# La-related protein 4B (LARP4B) in Homo sapiens (entries 1 to 248 of 745)

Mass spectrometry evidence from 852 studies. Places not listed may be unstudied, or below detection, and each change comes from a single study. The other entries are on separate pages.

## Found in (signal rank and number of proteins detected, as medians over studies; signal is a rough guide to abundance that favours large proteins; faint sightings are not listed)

  pancreatic stroma	no. 250 of 5300 (1 study)
  LM2 cells	no. 480 of 7400 (1 study)
  coronary artery smooth muscle cells	no. 410 of 3800 (1 study)
  NCI-H929 cells	no. 620 of 8500 (1 study)
  fibroblasts (Homo sapiens with Human betaherpesvirus 5)	no. 730 of 6900 (1 study)
  exocrine pancreas parenchyma	no. 770 of 5900 (1 study)
  OVCAR-8 cells	no. 840 of 6300 (2 studies, 670 to 1000)
  LNCaP AI cells	no. 910 of 6700 (1 study)
  JJN-3 cells	no. 1200 of 8400 (1 study)
  T2 cells	no. 880 of 4700 (1 study)
  HaCaT cells (Homo sapiens with Human alphaherpesvirus 1)	no. 990 of 5800 (1 study)
  LGG275 astrocytoma cells	no. 990 of 5300 (1 study)
  MCF7 and T47D cells	no. 1200 of 7400 (1 study)
  Flp-In T-REx 293 cells	no. 1300 of 8300 (1 study)
  VL-17A cells	no. 1100 of 6100 (1 study)
  NALM-6 cells	no. 1300 of 8100 (1 study)
  KM12 cells	no. 1100 of 5500 (2 studies, 1000 to 1200)
  CHME3 cells	no. 930 of 3800 (1 study)
  TIG-3 cells	no. 1300 of 6700 (1 study)
  luminal progenitor cells	no. 1200 of 5800 (1 study)
  KM12L4a cells	no. 1200 of 5600 (1 study)
  293T cells (Homo sapiens with Severe acute respiratory syndrome coronavirus 2)	no. 1400 of 7600 (1 study)
  293T cells	no. 1400 of 7600 (1 study)
  A549 cells (Homo sapiens with Simian adenovirus Y25 with Severe acute respiratory syndrome coronavirus 2)	no. 1300 of 6400 (1 study)
  BT-20 cells	no. 1500 of 8100 (1 study)
  pleura	no. 1200 of 5500 (1 study)
  lymphoma cell lines	no. 1600 of 9100 (1 study)
  DKFZ-BT66 cells	no. 1300 of 5700 (1 study)
  iPSC-derived retinal pigment epithelium	no. 1500 of 7600 (1 study)
  fibroblasts (Homo sapiens with human cytomegalovirus)	no. 1400 of 6600 (1 study)
  A1847 cells	no. 1100 of 4400 (1 study)
  UT-7 cells	no. 1400 of 5900 (1 study)
  glioma stem cells	no. 1600 of 8500 (2 studies, 800 to 2500)
  RPMI-8226 cells	no. 1400 of 6200 (2 studies, 1100 to 1700)
  DKFZ-BT40 cells	no. 1300 of 5600 (1 study)
  Ishikawa cells	no. 1500 of 6800 (1 study)
  pelvis bone marrow	no. 1300 of 5500 (1 study)
  A431/CCKBR cells	no. 1100 of 3500 (1 study)
  cancer cell lines	no. 1500 of 6900 (2 studies, 1000 to 2100)
  OPM-2 cells	no. 1700 of 8100 (1 study)
  LS180 cells	no. 1900 of 11000 (1 study)
  kidney tubular epithelial cells	no. 1800 of 9200 (1 study)
  SNU-C5 cells (Homo sapiens with Escherichia coli)	no. 1800 of 9100 (1 study)
  A549-hACE2 cells (Homo sapiens with Severe acute respiratory syndrome coronavirus 2)	no. 1500 of 6700 (1 study)
  SNU-C5 cells	no. 1700 of 8000 (1 study)
  HCT-15 cells	no. 1500 of 5900 (2 studies, 1200 to 1800)
  A549-hACE2 cells	no. 1600 of 6700 (1 study)
  Calu-3 cells (Homo sapiens with Severe acute respiratory syndrome coronavirus 2)	no. 1700 of 7400 (3 studies, 1400 to 2200)
  1321N1 cells	no. 2000 of 11000 (1 study)
  OCI-AML2 cells	no. 1400 of 5200 (2 studies, 920 to 1900)
  MRC-5 cells (Homo sapiens with Simian adenovirus Y25 with Severe acute respiratory syndrome coronavirus 2)	no. 1500 of 5900 (1 study)
  KBM-7 cells	no. 1700 of 7500 (1 study)
  GSC456 glioblastoma stem cells	no. 1700 of 7000 (1 study)
  HFFF2 cells (Homo sapiens with Human betaherpesvirus 5)	no. 1700 of 6800 (1 study)
  RKO cells	no. 1600 of 5900 (7 studies, 850 to 2000)
  HEL92.1.7 cells	no. 1600 of 5800 (1 study)
  MFM223 and MDA-MB-231 cells	no. 1700 of 6900 (1 study)
  1BR3-hTERT cells	no. 1800 of 7400 (1 study)
  T-ALL cells	no. 1800 of 7500 (1 study)
  RC-K8 cells	no. 1800 of 7800 (1 study)
  H1792 cells	no. 1100 of 2900 (1 study)
  MOLT-4 cells	no. 1600 of 5600 (2 studies, 1200 to 1900)
  KMS-34 cells	no. 1400 of 4700 (1 study)
  Flp-In 293 cells	no. 1800 of 7700 (1 study)
  D283 Med cells	no. 2100 of 9600 (1 study)
  MEL202 R625G-DEG cells	no. 1900 of 7900 (1 study)
  HEK293 Flp-In cells	no. 2000 of 8400 (1 study)
  PSN1 cells	no. 2000 of 8900 (1 study)
  mesangial cells	no. 1800 of 6800 (1 study)
  BT-549 cells	no. 1800 of 7000 (3 studies, 1700 to 2200)
  trophectoderm-like cells	no. 2000 of 8600 (1 study)
  BLM cells	no. 1900 of 7700 (1 study)
  fibroblasts (Homo sapiens with Murine respirovirus)	no. 1900 of 7300 (1 study)
  LP-1 cells	no. 2000 of 8100 (1 study)
  OCI-Ly1 cells	no. 2000 of 7900 (1 study)
  HCT116 cells	no. 1700 of 5600 (30 studies, middle half 1500 to 2000)
  MV4-11 cells	no. 1800 of 6300 (6 studies, 1000 to 3800)
  hTERT RPE-1 cells	no. 1900 of 7100 (3 studies, 1700 to 2900)
  MDA-MB-231 cells	no. 1600 of 4900 (29 studies, middle half 1400 to 1900)
  RS4;11 cells	no. 1700 of 5800 (1 study)
  A431 cells	no. 2000 of 7900 (3 studies, 1300 to 2300)
  THP-1 macrophages (Homo sapiens with Vaccinia virus)	no. 1900 of 7200 (1 study)
  SET-2 cells	no. 1700 of 5900 (1 study)
  tumor	no. 1800 of 6200 (1 study)
  cultured cancer cells	no. 2100 of 8300 (1 study)
  fibroblasts	no. 1900 of 6800 (5 studies, 1200 to 3000)
  A2780 cells	no. 1800 of 6100 (4 studies, 1300 to 2000)
  HaCaT cells	no. 1900 of 7100 (4 studies, 1000 to 2300)
  urothelial tumoroids	no. 1400 of 3800 (1 study)
  A549-ACE2 cells (Homo sapiens with Severe acute respiratory syndrome coronavirus 2)	no. 1700 of 5700 (3 studies, 1700 to 3600)
  prostate cancer cells	no. 2300 of 9600 (1 study)
  mesenchymal stem cells	no. 1900 of 6900 (2 studies, 1400 to 2500)
  osteosarcoma cells	no. 2000 of 7100 (1 study)
  gastric cancer cell lines	no. 2000 of 7500 (1 study)
  ME-1 cells	no. 1800 of 5800 (1 study)
  A549-ACE2 cells	no. 1800 of 5700 (3 studies, 1700 to 3300)
  Calu-3 cells	no. 2000 of 7400 (2 studies, 1800 to 2200)
  giant cell tumor of bone cells	no. 2000 of 7000 (1 study)
  HEK293T cells (Homo sapiens with Severe acute respiratory syndrome coronavirus 2)	no. 1700 of 5200 (1 study)
  urothelial cells	no. 2000 of 7500 (1 study)
  EOL-1 cells	no. 1800 of 5900 (1 study)
  OV231 cells	no. 2000 of 7200 (1 study)
  urothelial cells (Homo sapiens with BK polyomavirus)	no. 2000 of 7500 (1 study)
  HAP1 cells	no. 2000 of 7100 (10 studies, middle half 1400 to 2300)
  OCI-AML5 cells	no. 1800 of 5900 (1 study)
  intestinal epithelial cell monolayers	no. 1800 of 5500 (1 study)
  SD-1 cells	no. 1800 of 5700 (1 study)
  T-REx-293 cells	no. 2000 of 7100 (2 studies, 1500 to 2500)
  THP-1 cells	no. 1800 of 5900 (13 studies, middle half 1400 to 2300)
  MDA-MB-468 cells	no. 1800 of 5600 (5 studies, 1400 to 2400)
  KM12SM cells	no. 2000 of 6700 (1 study)
  A375R cells	no. 1800 of 5600 (1 study)
  OV81.2 cells	no. 2100 of 7200 (1 study)
  MCF-7 cells	no. 1800 of 5200 (26 studies, middle half 1400 to 2100)
  hCMEC/D3 cells	no. 1800 of 5500 (2 studies, 1500 to 2100)
  MIA PaCa-2 cells	no. 1900 of 6100 (9 studies, middle half 1800 to 2100)
  renal proximal tubular epithelial cells (Homo sapiens with BK polyomavirus)	no. 2100 of 7500 (1 study)
  colorectal cancer organoids	no. 1900 of 6200 (3 studies, 1300 to 3300)
  SK-BR-3 cells	no. 1800 of 5600 (3 studies, 1200 to 2000)
  143B cells	no. 1700 of 4500 (1 study)
  MDA-MB-231-LM2 cells	no. 1800 of 5600 (1 study)
  MCF10A cells	no. 2000 of 6800 (6 studies, 1800 to 2300)
  renal proximal tubular epithelial cells	no. 2100 of 7500 (1 study)
  U937 cells	no. 1800 of 5400 (6 studies, 1400 to 2300)
  OE33 cells	no. 1800 of 5500 (1 study)
  aortic smooth muscle cells	no. 1800 of 5300 (1 study)
  HT-29 cells	no. 2200 of 7500 (5 studies, 1300 to 2900)
  PEO1 cells	no. 2000 of 6300 (1 study)
  HLE-B3 cells	no. 1700 of 4600 (1 study)
  NCI-H292 cells	no. 1900 of 6000 (1 study)
  NCI-H660 cells	no. 2400 of 9500 (1 study)
  lymphoblastoid cells	no. 1500 of 3600 (2 studies)
  SIG-M5 cells	no. 1900 of 5800 (1 study)
  SCC13 cells	no. 1700 of 4400 (1 study)
  HEK293 cells	no. 2000 of 6400 (41 studies, middle half 1600 to 2300)
  K562 cells	no. 2000 of 6000 (22 studies, middle half 1700 to 2200)
  Huh7 cells (Homo sapiens with MERS coronavirus)	no. 2100 of 6900 (1 study)
  AsPC-1 cells	no. 1800 of 5300 (2 studies, 1300 to 2400)
  TT cells	no. 2300 of 8100 (1 study)
  NB4 cells	no. 1800 of 4900 (2 studies, 1600 to 1900)
  ovarian clear cell carcinoma cells	no. 2000 of 6100 (1 study)
  HMy2.C1R cells	no. 2200 of 7700 (1 study)
  glioblastoma cells	no. 2400 of 8700 (2 studies, 1600 to 3100)
  metastatic pancreatic ductal adenocarcinoma tumor	no. 2100 of 7000 (1 study)
  T47D cells	no. 1800 of 5200 (6 studies, 1200 to 2000)
  HFFF-TERT fibroblasts (Homo sapiens with Vaccinia virus)	no. 2100 of 6900 (2 studies, 2000 to 2300)
  T24 cells	no. 2000 of 5700 (3 studies, 960 to 2400)
  A549 cells (Homo sapiens with Influenza B virus)	no. 1900 of 5300 (1 study)
  SK-MEL-147 cells	no. 2300 of 8000 (1 study)
  vertebra bone marrow	no. 1900 of 5400 (1 study)
  MM.1S cells	no. 1900 of 5600 (8 studies, middle half 1700 to 2200)
  BJ-5ta cells	no. 2100 of 6400 (1 study)
  AC16 cells	no. 2100 of 6500 (2 studies)
  GP2d cells	no. 2000 of 6200 (1 study)
  ES-2 cells	no. 1800 of 4800 (1 study)
  AC16 cells (Homo sapiens with Severe acute respiratory syndrome coronavirus 2)	no. 1700 of 4400 (1 study)
  UM-UC-3 cells	no. 1900 of 5200 (1 study)
  H1299 cells	no. 2200 of 7300 (3 studies, 1900 to 2400)
  OVSAHO cells	no. 1900 of 5000 (1 study)
  HEK293T cells	no. 2000 of 5600 (38 studies, middle half 1600 to 2300)
  HFFF-TERT fibroblasts	no. 2200 of 6900 (2 studies, 2000 to 2400)
  OECM-1 cells	no. 2200 of 6700 (1 study)
  foreskin fibroblasts	no. 2300 of 7200 (1 study)
  MOLM-13 cells	no. 2000 of 5800 (3 studies, 1300 to 2100)
  Huh7 cells	no. 2300 of 7400 (9 studies, middle half 2200 to 2600)
  QBI-293 cells	no. 2200 of 7000 (1 study)
  SEM cells	no. 2400 of 8100 (1 study)
  NCI-H23 cells	no. 2100 of 6100 (2 studies, 1900 to 2300)
  HPAC cells	no. 2100 of 6100 (1 study)
  HUVEC	no. 2200 of 6500 (5 studies, 2100 to 3400)
  U-87 MG cells	no. 2400 of 7900 (2 studies, 1900 to 2800)
  CaOV3 cells	no. 1900 of 5000 (1 study)
  A-498 cells	no. 2300 of 7400 (1 study)
  triple-negative breast cancer cells	no. 1300 of 2300 (1 study)
  Kasumi-1 cells	no. 1800 of 4500 (3 studies, 950 to 2100)
  bronchial epithelial cells	no. 1600 of 3700 (3 studies, 960 to 3200)
  HFFF-TERT fibroblasts (Homo sapiens with human cytomegalovirus)	no. 2000 of 5800 (1 study)
  LS1034 cells	no. 2400 of 7900 (1 study)
  SW1463 cells	no. 2500 of 8600 (1 study)
  mammary xenograft tumor (Homo sapiens with Mus musculus)	no. 2400 of 8100 (1 study)
  KG-1 cells	no. 2100 of 6000 (1 study)
  Hep3B2.1-7 cells	no. 2200 of 6600 (1 study)
  LNCaP cells	no. 2100 of 6100 (6 studies, 1500 to 3700)
  NLF cells	no. 1600 of 3600 (1 study)
  SW1990 cells	no. 2300 of 7000 (1 study)
  OCI-AML3 cells	no. 1800 of 4300 (3 studies, 1400 to 1900)
  SU.86.86 cells	no. 2400 of 7900 (1 study)
  valve interstitial cells	no. 2400 of 7600 (1 study)
  KCNR cells	no. 2600 of 8700 (1 study)
  MAST109 cells	no. 2600 of 8700 (1 study)
  intestinal organoid monolayers (Homo sapiens with microbial community)	no. 2200 of 6300 (1 study)
  HFFF-TERT fibroblasts (Homo sapiens with Human betaherpesvirus 5)	no. 2300 of 7000 (2 studies, 2000 to 2600)
  A549 cells (Homo sapiens with Influenza A virus)	no. 2300 of 7100 (4 studies, 1900 to 3900)
  Panc 10.05 cells	no. 2100 of 5500 (1 study)
  A549 cells (Homo sapiens with Human adenovirus C serotype 5)	no. 2100 of 5600 (1 study)
  pancreatic cancer cells	no. 2200 of 6300 (3 studies, 2100 to 3400)
  bone marrow mesenchymal stem cells	no. 2100 of 5500 (2 studies, 2000 to 2100)
  SK-MEL-2 cells	no. 2300 of 6600 (1 study)
  EA.hy926 cells	no. 2500 of 7900 (2 studies, 1800 to 3100)
  DU145 cells	no. 2200 of 6200 (2 studies, 1900 to 2500)
  colon cancer cells	no. 2200 of 6100 (1 study)
  Caco-2 cells (Homo sapiens with Severe acute respiratory syndrome coronavirus 2)	no. 2000 of 5100 (4 studies, 1600 to 2200)
  Mast97 cells	no. 2600 of 8700 (1 study)
  NCI-H2030 cells	no. 2100 of 5600 (2 studies, 1900 to 2300)
  JHOC-5 cells	no. 2300 of 6900 (2 studies, 2100 to 2500)
  Huh7 cells (Homo sapiens with Severe acute respiratory syndrome coronavirus 2)	no. 2200 of 5900 (2 studies, 1800 to 2500)
  HL-60 cells	no. 2100 of 5500 (4 studies, 1800 to 3300)
  OVCAR-3 cells	no. 2600 of 8700 (2 studies, 2500 to 2800)
  Caco-2 cells	no. 2000 of 5200 (5 studies, 1600 to 3500)
  colon organoids	no. 2100 of 5400 (2 studies, 2000 to 2200)
  Mono-Mac-6 cells	no. 2200 of 6000 (1 study)
  K029A cells	no. 2300 of 6600 (1 study)
  enteroids	no. 2300 of 6300 (1 study)
  iPSC-derived neural cells	no. 2600 of 8300 (1 study)
  A549 cells	no. 2300 of 6500 (24 studies, middle half 1700 to 2500)
  CD4+ T cells	no. 2500 of 7700 (2 studies, 2300 to 2700)
  iPS cells	no. 2400 of 7100 (2 studies, 2200 to 2700)
  MEG-01 cells	no. 2500 of 7300 (2 studies, 2300 to 2600)
  iPSC-derived endothelial cells	no. 2400 of 6700 (1 study)
  KG-1a cells	no. 2200 of 6000 (1 study)
  NB1 cells	no. 2600 of 8300 (2 studies)
  KM12C cells	no. 2400 of 6800 (1 study)
  COR-L24 cells	no. 2700 of 8500 (1 study)
  SW620 cells	no. 2400 of 6700 (4 studies, 2100 to 3200)
  neuroblastoma cells	no. 1800 of 3800 (1 study)
  hESC-derived organoids	no. 2500 of 7200 (1 study)
  A375 cells	no. 2300 of 6000 (12 studies, middle half 1700 to 2800)
  MRC-5 cells	no. 2000 of 4700 (2 studies, 1700 to 2400)
  SQ20B cells	no. 1700 of 3200 (1 study)
  H460 cells	no. 2400 of 6500 (1 study)
  BT-474 cells	no. 2200 of 5800 (4 studies, 2000 to 2300)
  esophagus	no. 2200 of 5800 (3 studies, 1700 to 3700)
  PC-3 cells	no. 2400 of 6600 (8 studies, middle half 2000 to 2900)
  AGS cells	no. 2100 of 5300 (3 studies, 1900 to 3100)
  dermal fibroblasts	no. 2300 of 5800 (7 studies, 950 to 3200)
  jejunal enteroids	no. 2400 of 6700 (1 study)
  Burkitt lymphoma tumor	no. 2100 of 4900 (1 study)
  THP-1 cells (Homo sapiens with Mycobacterium marinum)	no. 1600 of 3100 (1 study)
  THP-1 macrophages	no. 2200 of 5500 (7 studies, 1800 to 3100)
  cholangiocytes	no. 2600 of 7500 (1 study)
  SUM159PT cells	no. 2200 of 5600 (5 studies, 1800 to 2400)
  SNU-423 cells	no. 2400 of 6600 (1 study)
  iPSC-derived neurons	no. 2500 of 6900 (5 studies, 1700 to 3900)
  22Rv1 cells	no. 2300 of 6000 (5 studies, 860 to 3100)
  Ramos cells	no. 2000 of 4500 (5 studies, 1400 to 2700)
  AMO-1 cells	no. 1900 of 3900 (2 studies, 1400 to 2300)
  SK-OV-3 cells	no. 2000 of 4400 (4 studies, 860 to 2600)
  786-O cells	no. 1400 of 2200 (1 study)